Arabidopsis thaliana DAD1 (Dolichyl-diphosphooligosaccharide--protein glycosyltransferase subunit DAD1)

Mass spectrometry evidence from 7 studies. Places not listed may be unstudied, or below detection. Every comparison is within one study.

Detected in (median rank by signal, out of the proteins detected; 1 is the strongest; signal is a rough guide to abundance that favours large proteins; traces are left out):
• root — rank 2600 of 4800 (1 study)
• whole plant — rank 3200 of 4600 (3 studies, 2400 to 4000)

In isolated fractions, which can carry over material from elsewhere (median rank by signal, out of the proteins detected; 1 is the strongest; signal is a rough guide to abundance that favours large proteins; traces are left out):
• chloroplasts — rank 320 of 3700 (1 study)

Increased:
• pNHP2 line vs wild type — leaves of 28-day-old Arabidopsis thaliana plants — 1.6× (n=3)

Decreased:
• carbon starvation vs control with carbon, in atg5 knockout — Arabidopsis thaliana plants — 2.2× (n=4)

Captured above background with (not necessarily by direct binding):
• CASP1-TurboID vs cytosolic TurboID — streptavidin pull-downs from roots of Arabidopsis thaliana seedlings fed biotin — quantified only in CASP1-TurboID (n=3)
• CASP1-TurboID vs plasma membrane TurboID (SYP122) — streptavidin pull-downs from roots of Arabidopsis thaliana seedlings fed biotin — quantified only in CASP1-TurboID (n=3)